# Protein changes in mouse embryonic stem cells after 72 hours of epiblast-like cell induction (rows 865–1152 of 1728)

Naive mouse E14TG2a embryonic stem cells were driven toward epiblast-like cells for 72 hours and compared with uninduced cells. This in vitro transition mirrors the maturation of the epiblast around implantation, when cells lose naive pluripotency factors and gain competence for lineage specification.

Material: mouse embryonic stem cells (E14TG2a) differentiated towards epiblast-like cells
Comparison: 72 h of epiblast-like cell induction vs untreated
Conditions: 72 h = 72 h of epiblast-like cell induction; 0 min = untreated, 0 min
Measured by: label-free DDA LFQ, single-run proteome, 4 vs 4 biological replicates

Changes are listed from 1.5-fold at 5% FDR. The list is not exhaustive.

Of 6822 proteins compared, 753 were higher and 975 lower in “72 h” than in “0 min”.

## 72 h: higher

| Gene name | Accession | Protein | Factor | q |
| --- | --- | --- | --- | --- |
| Pls3 | Q99K51 | Plastin-3 | 1.9× | 0.0002 |
| Stag2 | O35638 | Cohesin subunit SA-2 | 1.9× | 6e-05 |
| Myl12b | Q3THE2 | Myosin regulatory light chain 12B | 1.9× | 0.001 |
| Chchd6 | Q91VN4 | MICOS complex subunit Mic25 | 1.9× | 9e-05 |
| Fhl3 | Q9R059 | Four and a half LIM domains protein 3 | 1.9× | 0.009 |
| Acaca | Q5SWU9 | Acetyl-CoA carboxylase 1 | 1.9× | 3e-06 |
| Dhcr24 | Q8VCH6 | Delta(24)-sterol reductase | 1.9× | 0.0003 |
| Pnp | P23492 | Purine nucleoside phosphorylase | 1.9× | 0.0004 |
| Gtpbp3 | Q923K4 | 5-taurinomethyluridine-[tRNA] synthase subunit GTPB3, mitochondrial | 1.9× | 0.03 |
| Cdk17 | Q8K0D0 | Cyclin-dependent kinase 17 | 1.9× | 0.03 |
| Aspm | Q8CJ27 | Abnormal spindle-like microcephaly-associated protein homolog | 1.9× | 0.01 |
| Emc8 | O70378 | ER membrane protein complex subunit 8 | 1.9× | 7e-05 |
| Msmo1 | Q9CRA4 | Methylsterol monooxygenase 1 | 1.9× | 0.0001 |
| Hip1 | Q8VD75 | Huntingtin-interacting protein 1 | 1.9× | 0.001 |
| Heatr3 | Q8BQM4 | HEAT repeat-containing protein 3 | 1.9× | 1e-05 |
| Ipo13 | Q8K0C1 | Importin-13 | 1.9× | 0.007 |
| Xrn1 | P97789 | 5'-3' exoribonuclease 1 | 1.9× | 0.0002 |
| Inpp1 | P49442 | Inositol polyphosphate 1-phosphatase | 1.9× | 0.01 |
| Gnpat | P98192 | Dihydroxyacetone phosphate acyltransferase | 1.9× | 0.001 |
| Arhgef2 | Q60875 | Rho guanine nucleotide exchange factor 2 | 1.9× | 2e-05 |
| Dars2 | Q8BIP0 | Aspartate--tRNA ligase, mitochondrial | 1.9× | 0.0001 |
| Plekho2 | Q8K124 | Pleckstrin homology domain-containing family O member 2 | 1.9× | 0.02 |
| Brsk2 | Q69Z98 | Serine/threonine-protein kinase BRSK2 | 1.9× | 0.02 |
| Akap8l | Q9R0L7 | A-kinase anchor protein 8-like | 1.9× | 0.0003 |
| Phf2 | Q9WTU0 | Lysine-specific demethylase PHF2 | 1.9× | 0.006 |
| Pabpc4 | Q6PHQ9 | Polyadenylate-binding protein | 1.9× | 2e-05 |
| Gmpr2 | Q99L27 | GMP reductase 2 | 1.9× | 0.01 |
| Naprt | Q8CC86 | Nicotinate phosphoribosyltransferase | 1.9× | 0.008 |
| Cep76 | Q0VEJ0 | Centrosomal protein of 76 kDa | 1.9× | 0.04 |
| Fundc2 | Q9D6K8 | FUN14 domain-containing protein 2 | 1.9× | 0.002 |
| Plekha5 | E9Q6H8 | Pleckstrin homology domain containing, family A member 5 | 1.9× | 0.03 |
| Top1 | Q04750 | DNA topoisomerase 1 | 1.9× | 4e-06 |
| Lyar | Q08288 | Cell growth-regulating nucleolar protein | 1.9× | 2e-05 |
| Klhdc4 | Q921I2 | Kelch domain-containing protein 4 | 1.8× | 0.0002 |
| Nudt5 | Q9JKX6 | ADP-sugar pyrophosphatase | 1.8× | 1e-05 |
| Hspa1b/Hspa1a | P17879 | Heat shock 70 kDa protein 1B | 1.8× | 0.02 |
| Sh3bp4 | Q921I6 | SH3 domain-binding protein 4 | 1.8× | 0.001 |
| Akirin2 | B1AXD8 | Akirin-2 | 1.8× | 0.03 |
| Plk1 | Q07832 | Serine/threonine-protein kinase PLK1 | 1.8× | 5e-05 |
| Dpcd | Q8BPA8 | Protein DPCD | 1.8× | 0.001 |
| Zc3h8 | Q9JJ48 | Zinc finger CCCH domain-containing protein 8 | 1.8× | 0.006 |
| Dusp6 | Q9DBB1 | Dual specificity protein phosphatase 6 | 1.8× | 0.01 |
| Pask | Q8CEE6 | PAS domain-containing serine/threonine-protein kinase | 1.8× | 0.0003 |
| Stk4 | Q9JI11 | Serine/threonine-protein kinase 4 | 1.8× | 0.0002 |
| Cpox | P36552 | Oxygen-dependent coproporphyrinogen-III oxidase, mitochondrial | 1.8× | 0.0007 |
| Rbck1 | Q9WUB0 | RanBP-type and C3HC4-type zinc finger-containing protein 1 | 1.8× | 0.004 |
| Uqcc5 | Q8C1Q6 | Ubiquinol-cytochrome c reductase complex assembly factor 5 | 1.8× | 0.02 |
| Ammecr1l | Q8JZZ6 | AMMECR1-like protein | 1.8× | 0.02 |
| Fam185a | Q7TPD2 | Protein FAM185A | 1.8× | 0.007 |
| Ltv1 | Q6NSQ7 | Protein LTV1 homolog | 1.8× | 6e-05 |
| Gart | Q64737 | Trifunctional purine biosynthetic protein adenosine-3 | 1.8× | 3e-06 |
| Ube2d1 | P61080 | Ubiquitin-conjugating enzyme E2 D1 | 1.8× | 0.01 |
| Znf280c | Q6P3Y5 | Zinc finger protein 280C | 1.8× | 0.002 |
| Inppl1 | Q6P549 | Phosphatidylinositol 3,4,5-trisphosphate 5-phosphatase 2 | 1.8× | 0.0002 |
| Bola1 | Q9D8S9 | BolA-like protein 1 | 1.8× | 0.0003 |
| Jund | P15066 | Transcription factor JunD | 1.8× | 0.01 |
| RO60 | O08848 | RNA-binding protein Ro60 | 1.8× | 0.0002 |
| Ccdc77 | Q9CZH8 | Coiled-coil domain-containing protein 77 | 1.8× | 0.03 |
| Asap2 | Q7SIG6 | Arf-GAP with SH3 domain, ANK repeat and PH domain-containing protein 2 | 1.8× | 0.009 |
| Mapk6 | Q61532 | Mitogen-activated protein kinase 6 | 1.8× | 0.02 |
| Med24 | Q99K74 | Mediator of RNA polymerase II transcription subunit 24 | 1.8× | 0.0008 |
| Atl2 | Q6PA06 | Atlastin-2 | 1.8× | 0.001 |
| Txnrd1 | Q9JMH6 | Thioredoxin reductase 1, cytoplasmic | 1.8× | 2e-06 |
| Tjp1 | P39447 | Tight junction protein 1 | 1.8× | 1e-05 |
| Ubqln2 | Q9QZM0 | Ubiquilin-2 | 1.8× | 0.0003 |
| Nap1l1 | P28656 | Nucleosome assembly protein 1-like 1 | 1.8× | 4e-06 |
| Tti1 | Q91V83 | TELO2-interacting protein 1 homolog | 1.8× | 0.01 |
| Gnl2 | Q99LH1 | Nucleolar GTP-binding protein 2 | 1.8× | 5e-05 |
| Srpk1 | O70551 | SRSF protein kinase 1 | 1.8× | 9e-06 |
| Nol7 | Q9D7Z3 | U3 small nucleolar RNA-associated protein NOL7 | 1.8× | 0.0002 |
| Ddx28 | Q9CWT6 | Probable ATP-dependent RNA helicase DDX28 | 1.8× | 0.004 |
| Cep72 | Q9D3R3 | Centrosomal protein of 72 kDa | 1.8× | 0.03 |
| Tars3 | Q8BLY2 | Threonine--tRNA ligase 2, cytoplasmic | 1.8× | 0.02 |
| Pithd1 | Q8BWR2 | PITH domain-containing protein 1 | 1.8× | 0.004 |
| Qprt | Q91X91 | Nicotinate-nucleotide pyrophosphorylase [carboxylating] | 1.8× | 0.01 |
| Itpr1 | P11881 | Inositol 1,4,5-trisphosphate-gated calcium channel ITPR1 | 1.8× | 0.003 |
| Cecr2 | E9Q2Z1 | Chromatin remodeling regulator CECR2 | 1.8× | 0.003 |
| Ctps1 | P70698 | CTP synthase 1 | 1.8× | 2e-05 |
| Rbis | Q0VG62 | Ribosomal biogenesis factor | 1.8× | 0.005 |
| Rnf170 | Q8CBG9 | E3 ubiquitin-protein ligase RNF170 | 1.8× | 0.03 |
| Pir | Q9D711 | Pirin | 1.8× | 0.0001 |
| Hmgcr | Q01237 | 3-hydroxy-3-methylglutaryl-coenzyme A reductase | 1.8× | 0.002 |
| Gpt2 | Q8BGT5 | Alanine aminotransferase 2 | 1.8× | 0.001 |
| Coq4 | Q8BGB8 | Ubiquinone biosynthesis protein COQ4 homolog, mitochondrial | 1.8× | 0.03 |
| Mapk3 | Q63844 | Mitogen-activated protein kinase 3 | 1.8× | 0.002 |
| Pclaf | Q9CQX4 | PCNA-associated factor | 1.8× | 0.04 |
| Acadl | P51174 | Long-chain specific acyl-CoA dehydrogenase, mitochondrial | 1.8× | 0.0006 |
| Ppid | Q9CR16 | Peptidyl-prolyl cis-trans isomerase D | 1.8× | 3e-06 |
| Sephs1 | Q8BH69 | Selenide, water dikinase 1 | 1.8× | 6e-05 |
| Thada | A8C756 | tRNA (32-2'-O)-methyltransferase regulator THADA | 1.8× | 2e-05 |
| Smchd1 | Q6P5D8 | Structural maintenance of chromosomes flexible hinge domain-containing protein 1 | 1.7× | 1e-05 |
| Fbrsl1 | E9Q9T0 | Fibrosin-like 1 | 1.7× | 0.008 |
| Larp1 | Q6ZQ58 | La-related protein 1 | 1.7× | 2e-05 |
| Ufsp2 | Q99K23 | Ufm1-specific protease 2 | 1.7× | 0.03 |
| Cmss1 | Q9CZT6 | Protein CMSS1 | 1.7× | 0.0002 |
| Guk1 | Q64520 | Guanylate kinase | 1.7× | 0.0002 |
| Sqle | P52019 | Squalene monooxygenase | 1.7× | 0.005 |
| Chpf | Q6IQX7 | Chondroitin sulfate synthase 2 | 1.7× | 0.007 |
| Cyb5a | P56395 | Cytochrome b5 | 1.7× | 0.002 |
| Bacc1 | Q9DCT6 | BPTF-associated chromatin complex component 1 | 1.7× | 0.02 |
| Pbdc1 | Q9D0B6 | Protein PBDC1 | 1.7× | 9e-06 |
| Suv39h2 | Q9EQQ0 | Histone-lysine N-methyltransferase SUV39H2 | 1.7× | 0.01 |
| Mki67 | E9PVX6 | Proliferation marker protein Ki-67 | 1.7× | 1e-05 |
| Sigmar1 | O55242 | Sigma non-opioid intracellular receptor 1 | 1.7× | 0.003 |
| Utp25 | Q8BTT6 | U3 small nucleolar RNA-associated protein 25 homolog | 1.7× | 0.0005 |
| Prodh | Q9WU79 | Proline dehydrogenase 1, mitochondrial | 1.7× | 0.01 |
| Braf | P28028 | Serine/threonine-protein kinase B-raf | 1.7× | 0.04 |
| Ube2e3 | P52483 | Ubiquitin-conjugating enzyme E2 E3 | 1.7× | 0.002 |
| Nectin2 | P32507 | Nectin-2 | 1.7× | 9e-05 |
| Lars1 | Q8BMJ2 | Leucine--tRNA ligase, cytoplasmic | 1.7× | 2e-05 |
| Prkrip1 | Q9CWV6 | PRKR-interacting protein 1 | 1.7× | 0.01 |
| Cdv3 | Q4VAA2 | Protein CDV3 | 1.7× | 0.001 |
| Naa10 | Q9QY36 | N-alpha-acetyltransferase 10 | 1.7× | 0.0002 |
| Gnai3 | Q9DC51 | Guanine nucleotide-binding protein G(i) subunit alpha-3 | 1.7× | 0.0007 |
| Memo1 | Q91VH6 | Protein MEMO1 | 1.7× | 0.001 |
| Adsl | P54822 | Adenylosuccinate lyase | 1.7× | 2e-06 |
| Racgap1 | Q9WVM1 | Rac GTPase-activating protein 1 | 1.7× | 0.002 |
| Ube2j1 | Q9JJZ4 | Ubiquitin-conjugating enzyme E2 J1 | 1.7× | 0.03 |
| Rexo4 | Q6PAQ4 | RNA exonuclease 4 | 1.7× | 0.0002 |
| Abcf2 | Q99LE6 | ATP-binding cassette sub-family F member 2 | 1.7× | 2e-05 |
| Trim33 | Q99PP7 | E3 ubiquitin-protein ligase TRIM33 | 1.7× | 1e-05 |
| Otud6b | Q8K2H2 | Deubiquitinase OTUD6B | 1.7× | 0.0004 |
| Smn1 | P97801 | Survival motor neuron protein | 1.7× | 0.008 |
| Csnk2a2 | O54833 | Casein kinase II subunit alpha' | 1.7× | 0.0007 |
| Strbp | Q91WM1 | Spermatid perinuclear RNA-binding protein | 1.7× | 9e-06 |
| Tcf7 | Q00417 | Transcription factor 7 | 1.7× | 0.03 |
| Xpot | Q9CRT8 | Exportin-T | 1.7× | 3e-05 |
| Klhdc3 | Q8VEM9 | Kelch domain-containing protein 3 | 1.7× | 0.03 |
| Nudc | O35685 | Nuclear migration protein nudC | 1.7× | 1e-05 |
| Cep120 | Q7TSG1 | Centrosomal protein of 120 kDa | 1.7× | 0.008 |
| Idi1 | P58044 | Isopentenyl-diphosphate Delta-isomerase 1 | 1.7× | 3e-06 |
| Dtnb | O70585 | Dystrobrevin beta | 1.7× | 0.02 |
| Ccdc9 | Q8VC31 | Coiled-coil domain-containing protein 9 | 1.7× | 0.006 |
| Myh9 | Q8VDD5 | Myosin-9 | 1.7× | 2e-06 |
| Psph | Q99LS3 | Phosphoserine phosphatase | 1.7× | 7e-05 |
| L1td1 | Q587J6 | LINE-1 type transposase domain-containing protein 1 | 1.7× | 7e-05 |
| Ggct | Q9D7X8 | Gamma-glutamylcyclotransferase | 1.7× | 0.01 |
| Pitpnb | P53811 | Phosphatidylinositol transfer protein beta isoform | 1.7× | 0.0001 |
| Rlim | Q9WTV7 | E3 ubiquitin-protein ligase RLIM | 1.7× | 0.04 |
| Trmt5 | Q9D0C4 | tRNA (guanine(37)-N(1))-methyltransferase | 1.7× | 0.0004 |
| B3gat3 | P58158 | Galactosylgalactosylxylosylprotein 3-beta-glucuronosyltransferase 3 | 1.7× | 0.02 |
| Tfdp1 | Q08639 | Transcription factor Dp-1 | 1.7× | 0.05 |
| Atox1 | O08997 | Copper transport protein ATOX1 | 1.7× | 0.002 |
| Riox2 | Q8CD15 | Ribosomal oxygenase 2 | 1.7× | 1e-05 |

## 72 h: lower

| Gene name | Accession | Protein | Factor | q |
| --- | --- | --- | --- | --- |
| Pla2g15 | Q8VEB4 | Lysosomal phospholipase A and acyltransferase | 2.3× | 0.02 |
| Snx6 | Q6P8X1 | Sorting nexin-6 | 2.3× | 4e-05 |
| Zfp781a | Q8BII3 | Zinc finger protein 781A | 2.3× | 0.03 |
| Crygd | P04342 | Gamma-crystallin D | 2.3× | 0.03 |
| Wdr62 | Q3U3T8 | WD repeat-containing protein 62 | 2.3× | 0.0006 |
| Slc6a11 | P31650 | Sodium- and chloride-dependent GABA transporter 3 | 2.3× | 0.005 |
| Kdm4b | Q91VY5 | Lysine-specific demethylase 4B | 2.3× | 0.003 |
| Gcdh | Q60759 | Glutaryl-CoA dehydrogenase, mitochondrial | 2.3× | 0.0002 |
| Cyb5r1 | Q9DB73 | NADH-cytochrome b5 reductase 1 | 2.3× | 9e-05 |
| Tmtc3 | Q8BRH0 | Protein O-mannosyl-transferase TMTC3 | 2.3× | 4e-05 |
| Kdm5b | Q80Y84 | Lysine-specific demethylase 5B | 2.3× | 3e-05 |
| Cast | P51125 | Calpastatin | 2.3× | 0.0002 |
| Add1 | Q9QYC0 | Alpha-adducin | 2.3× | 0.003 |
| Pm20d1 | Q8C165 | N-fatty-acyl-amino acid synthase/hydrolase PM20D1 | 2.3× | 0.001 |
| Ppp1r9b | Q6R891 | Neurabin-2 | 2.3× | 0.02 |
| Znf148 | Q61624 | Zinc finger protein 148 | 2.3× | 0.03 |
| Acadsb | Q9DBL1 | Short/branched chain specific acyl-CoA dehydrogenase, mitochondrial | 2.3× | 4e-05 |
| Ralb | Q9JIW9 | Ras-related protein Ral-B | 2.3× | 0.003 |
| Parvb | Q9ES46 | Beta-parvin | 2.3× | 0.0003 |
| Mtco2 | P00405 | Cytochrome c oxidase subunit 2 | 2.3× | 4e-05 |
| Spryd4 | Q91WK1 | SPRY domain-containing protein 4 | 2.3× | 0.0002 |
| 5730507C01Rik | Q3UT17 | RIKEN cDNA 5730507C01 gene | 2.2× | 0.004 |
| Dcun1d3 | Q8K0V2 | DCN1-like protein 3 | 2.2× | 0.02 |
| Map4 | P27546 | Microtubule-associated protein 4 | 2.2× | 8e-07 |
| Spg21 | Q9CQC8 | Maspardin | 2.2× | 0.002 |
| Cstb | Q62426 | Cystatin-B | 2.2× | 8e-05 |
| Ncoa6 | Q9JL19 | Nuclear receptor coactivator 6 | 2.2× | 0.005 |
| Spry1 | Q9QXV9 | Protein sprouty homolog 1 | 2.2× | 0.009 |
| Tbc1d10b | Q8BHL3 | TBC1 domain family member 10B | 2.2× | 3e-05 |
| Gstm2 | P15626 | Glutathione S-transferase Mu 2 | 2.2× | 5e-06 |
| Neu1 | O35657 | Sialidase-1 | 2.2× | 0.004 |
| Pars2 | Q8CFI5 | Probable proline--tRNA ligase, mitochondrial | 2.2× | 0.009 |
| Tnfrsf22 | Q78QS6 | Tumor necrosis factor receptor superfamily, member 22 | 2.2× | 0.007 |
| Tpst2 | O88856 | Protein-tyrosine sulfotransferase 2 | 2.2× | 0.05 |
| Adprh | P54923 | ADP-ribosylhydrolase ARH1 | 2.2× | 5e-06 |
| Igf2bp2 | Q5SF07 | Insulin-like growth factor 2 mRNA-binding protein 2 | 2.2× | 1e-05 |
| Ftl1 | P29391 | Ferritin light chain 1 | 2.2× | 0.0007 |
| Zfp951 | F8VPV1 | Zinc finger protein 951 | 2.2× | 0.03 |
| Slc15a1 | Q9JIP7 | Solute carrier family 15 member 1 | 2.2× | 0.01 |
| Amt | Q8CFA2 | Aminomethyltransferase, mitochondrial | 2.2× | 5e-05 |
| Cpped1 | Q8BFS6 | Serine/threonine-protein phosphatase CPPED1 | 2.2× | 0.0007 |
| Git2 | E9PVA6 | GIT ArfGAP 2 | 2.2× | 0.002 |
| Cep57l1 | Q8VDS7 | Centrosomal protein CEP57L1 | 2.2× | 0.007 |
| Golga4 | Q91VW5 | Golgin subfamily A member 4 | 2.2× | 0.004 |
| Msantd3 | Q9CR78 | Myb/SANT-like DNA-binding domain-containing protein 3 | 2.2× | 0.03 |
| As3mt | Q91WU5 | Arsenite methyltransferase | 2.1× | 0.007 |
| Lrpap1 | P55302 | Alpha-2-macroglobulin receptor-associated protein | 2.1× | 1e-05 |
| Ddx50 | Q99MJ9 | ATP-dependent RNA helicase DDX50 | 2.1× | 0.002 |
| Aldh6a1 | Q9EQ20 | Methylmalonate-semialdehyde/malonate-semialdehyde dehydrogenase [acylating], mitochondrial | 2.1× | 7e-05 |
| Nqo1 | Q64669 | NAD(P)H dehydrogenase [quinone] 1 | 2.1× | 0.0002 |
| Atp6ap2 | Q9CYN9 | Renin receptor | 2.1× | 0.0004 |
| Map4k1 | P70218 | Mitogen-activated protein kinase kinase kinase kinase 1 | 2.1× | 0.005 |
| Phaf1 | Q922R1 | Phagosome assembly factor 1 | 2.1× | 0.0003 |
| Cdca3 | Q99M54 | Cell division cycle-associated protein 3 | 2.1× | 0.02 |
| Mtnap1 | Q6PIX9 | Mitochondrial nucleoid-associated protein 1 | 2.1× | 0.003 |
| Acaa1a/Acaa1b | Q921H8 | 3-ketoacyl-CoA thiolase A, peroxisomal | 2.1× | 4e-06 |
| Impa1 | O55023 | Inositol monophosphatase 1 | 2.1× | 3e-06 |
| Tead1 | P30051 | Transcriptional enhancer factor TEF-1 | 2.1× | 0.003 |
| Plekhg3 | Q4VAC9 | Pleckstrin homology domain-containing family G member 3 | 2.1× | 0.01 |
| P4ha1 | Q60715 | Prolyl 4-hydroxylase subunit alpha-1 | 2.1× | 0.007 |
| Cyrib | Q921M7 | CYFIP-related Rac1 interactor B | 2.1× | 5e-06 |
| Cry1 | P97784 | Cryptochrome-1 | 2.1× | 0.05 |
| Etfb | Q9DCW4 | Electron transfer flavoprotein subunit beta | 2.1× | 3e-06 |
| Vat1 | Q62465 | Synaptic vesicle membrane protein VAT-1 homolog | 2.1× | 0.0002 |
| Amdhd2 | Q8JZV7 | N-acetylglucosamine-6-phosphate deacetylase | 2.1× | 2e-05 |
| Acox1 | Q9R0H0 | Peroxisomal acyl-coenzyme A oxidase 1 | 2.1× | 0.001 |
| Ocrl | Q6NVF0 | Inositol polyphosphate 5-phosphatase OCRL | 2.1× | 0.002 |
| Bcap31 | Q61335 | B-cell receptor-associated protein 31 | 2.1× | 4e-05 |
| Cryz | P47199 | Quinone oxidoreductase | 2.1× | 3e-05 |
| Prcp | Q7TMR0 | Lysosomal Pro-X carboxypeptidase | 2.1× | 0.0002 |
| Galm | Q8K157 | Galactose mutarotase | 2.1× | 0.0002 |
| Tmem181a | Q3U3W2 | Transmembrane protein 181A | 2.1× | 0.004 |
| Mis18a | Q9CZJ6 | Protein Mis18-alpha | 2.1× | 0.04 |
| Tst | P52196 | Thiosulfate sulfurtransferase | 2.1× | 0.0007 |
| Etfdh | Q921G7 | Electron transfer flavoprotein-ubiquinone oxidoreductase, mitochondrial | 2.1× | 0.0009 |
| Dera | Q91YP3 | Deoxyribose-phosphate aldolase | 2.1× | 9e-06 |
| Pusl1 | A2ADA5 | tRNA pseudouridine synthase-like 1 | 2.1× | 0.005 |
| Ctsc | P97821 | Dipeptidyl peptidase 1 | 2.1× | 0.001 |
| Znf654 | Q9DAU9 | Zinc finger protein 654 | 2.1× | 0.02 |
| Naa40 | Q8VE10 | N-alpha-acetyltransferase 40 | 2.1× | 8e-05 |
| Sgpl1 | Q8R0X7 | Sphingosine-1-phosphate lyase 1 | 2.1× | 3e-05 |
| Usp48 | Q3V0C5 | Ubiquitin carboxyl-terminal hydrolase 48 | 2.1× | 4e-06 |
| Commd3 | Q63829 | COMM domain-containing protein 3 | 2.1× | 0.0009 |
| Smyd2 | Q8R5A0 | N-lysine methyltransferase SMYD2 | 2.1× | 0.03 |
| Tbc1d24 | Q3UUG6 | TBC1 domain family member 24 | 2.1× | 0.05 |
| Gbx2 | P48031 | Homeobox protein GBX-2 | 2.1× | 0.003 |
| Adat2 | Q6P6J0 | tRNA-specific adenosine deaminase 2 | 2× | 0.0005 |
| Fhl1 | P97447 | Four and a half LIM domains protein 1 | 2× | 0.001 |
| Fcho2 | Q3UQN2 | F-BAR domain only protein 2 | 2× | 0.0005 |
| Pced1b | Q8BGX1 | PC-esterase domain-containing protein 1B | 2× | 0.02 |
| Lmtk2 | Q3TYD6 | Serine/threonine-protein kinase LMTK2 | 2× | 0.002 |
| Ccdc88a | Q5SNZ0 | Girdin | 2× | 0.01 |
| Abcd3 | P55096 | ATP-binding cassette sub-family D member 3 | 2× | 4e-05 |
| Glg1 | Q61543 | Golgi apparatus protein 1 | 2× | 0.01 |
| Gca | Q8VC88 | Grancalcin | 2× | 0.009 |
| Pkn1 | P70268 | Serine/threonine-protein kinase N1 | 2× | 0.0001 |
| Pals2 | Q9JLB0 | Protein PALS2 | 2× | 0.0003 |
| Gm9 | Q3UKW5 | Predicted gene 9 | 2× | 0.03 |
| Cdc45 | Q9Z1X9 | Cell division control protein 45 homolog | 2× | 0.0008 |
| Coa7 | Q921H9 | Cytochrome c oxidase assembly factor 7 | 2× | 0.002 |
| Dhtkd1 | A2ATU0 | 2-oxoadipate dehydrogenase complex component E1 | 2× | 9e-05 |
| Necap1 | Q9CR95 | Adaptin ear-binding coat-associated protein 1 | 2× | 4e-05 |
| Cald1 | Q8VCQ8 | Caldesmon 1 | 2× | 0.0003 |
| Mydgf | Q9CPT4 | Myeloid-derived growth factor | 2× | 0.0006 |
| Ncor1 | Q5RIM6 | Nuclear receptor corepressor 1 | 2× | 6e-05 |
| Tfcp2 | Q9ERA0 | Alpha-globin transcription factor CP2 | 2× | 0.005 |
| Bpnt1 | Q9Z0S1 | 3'(2'),5'-bisphosphate nucleotidase 1 | 2× | 9e-06 |
| Epm2aip1 | Q8VEH5 | EPM2A-interacting protein 1 | 2× | 0.0007 |
| Chm | Q9QXG2 | Rab proteins geranylgeranyltransferase component A 1 | 2× | 0.0008 |
| Scfd2 | Q8BTY8 | Sec1 family domain-containing protein 2 | 2× | 0.005 |
| Naa12 | Q9CQX6 | N-terminal amino-acid N(alpha)-acetyltransferase NatA | 2× | 0.004 |
| Mapda | Q80SY6 | N6-Methyl-AMP deaminase | 2× | 0.002 |
| Fubp3 | A2AJ72 | Far upstream element (FUSE) binding protein 3 | 2× | 1e-05 |
| Suz12 | Q80U70 | Polycomb protein Suz12 | 2× | 3e-06 |
| Uba1y | P31254 | Ubiquitin-like modifier-activating enzyme 1 Y | 2× | 0.001 |
| Lrrc57 | Q9D1G5 | Leucine-rich repeat-containing protein 57 | 2× | 0.0001 |
| Gfpt2 | Q9Z2Z9 | Glutamine--fructose-6-phosphate aminotransferase [isomerizing] 2 | 2× | 5e-05 |
| Tamm41 | Q3TUH1 | Phosphatidate cytidylyltransferase, mitochondrial | 2× | 7e-05 |
| Decr1 | Q9CQ62 | 2,4-dienoyl-CoA reductase [(3E)-enoyl-CoA-producing], mitochondrial | 2× | 0.002 |
| Casp9 | Q8C3Q9 | Caspase-9 | 2× | 0.04 |
| Hk2 | O08528 | Hexokinase-2 | 2× | 5e-07 |
| Znf48 | Q3US17 | Zinc finger protein 48 | 2× | 0.02 |
| Erlin2 | Q8BFZ9 | Erlin-2 | 2× | 2e-05 |
| Scd2 | P13011 | Stearoyl-CoA desaturase 2 | 2× | 0.02 |
| Sun1 | Q9D666 | SUN domain-containing protein 1 | 2× | 3e-05 |
| Trip12 | G5E870 | E3 ubiquitin-protein ligase TRIP12 | 2× | 1e-05 |
| Calu | O35887 | Calumenin | 2× | 3e-05 |
| N4bp1 | Q6A037 | NEDD4-binding protein 1 | 2× | 0.002 |
| Trp53i11 | Q4QQM4 | Tumor protein p53-inducible protein 11 | 2× | 0.03 |
| Tubb3 | Q9ERD7 | Tubulin beta-3 chain | 2× | 0.0007 |
| Rnh1 | Q91VI7 | Ribonuclease inhibitor | 2× | 2e-06 |
| Dab2ip | Q3UHC7 | Disabled homolog 2-interacting protein | 2× | 0.0006 |
| Arhgap17 | Q3UIA2 | Rho GTPase-activating protein 17 | 2× | 8e-05 |
| Pcyt1b | Q811Q9 | Choline-phosphate cytidylyltransferase B | 2× | 0.03 |
| Rdh13 | Q8CEE7 | Retinol dehydrogenase 13 | 2× | 0.0005 |
| Irf2bpl | Q8K3X4 | Probable E3 ubiquitin-protein ligase IRF2BPL | 2× | 3e-05 |
| Rapgef6 | Q5NCJ0 | Rap guanine nucleotide exchange factor (GEF) 6 | 2× | 0.01 |
| Rabif | Q91X96 | Guanine nucleotide exchange factor MSS4 | 2× | 0.001 |
| Gigyf1 | Q99MR1 | GRB10-interacting GYF protein 1 | 2× | 0.03 |
| Hpcal1 | P62748 | Hippocalcin-like protein 1 | 2× | 3e-05 |
| Ergic2 | Q9CR89 | Endoplasmic reticulum-Golgi intermediate compartment protein 2 | 2× | 0.01 |
| Nipsnap2 | O55126 | Protein NipSnap homolog 2 | 2× | 0.002 |
| Etfa | Q99LC5 | Electron transfer flavoprotein subunit alpha, mitochondrial | 2× | 1e-06 |
| Uqcc3 | Q8K2T4 | Ubiquinol-cytochrome-c reductase complex assembly factor 3 | 2× | 0.004 |